# CTHT_0073000 Pyruvate carboxylase, Chaetomium thermophilum [G0SHQ5]

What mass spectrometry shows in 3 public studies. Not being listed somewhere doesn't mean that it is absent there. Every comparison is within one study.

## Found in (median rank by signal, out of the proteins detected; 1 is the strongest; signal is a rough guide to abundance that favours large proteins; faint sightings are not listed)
mycelium	#23 of 3700 (1 study)
cultured cells	#200 of 5000 (1 study)

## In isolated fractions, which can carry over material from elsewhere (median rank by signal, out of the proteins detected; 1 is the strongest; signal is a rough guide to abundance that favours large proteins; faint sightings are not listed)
cultured cells, high-molecular-weight SEC fractions	#99 of 3000 (1 study)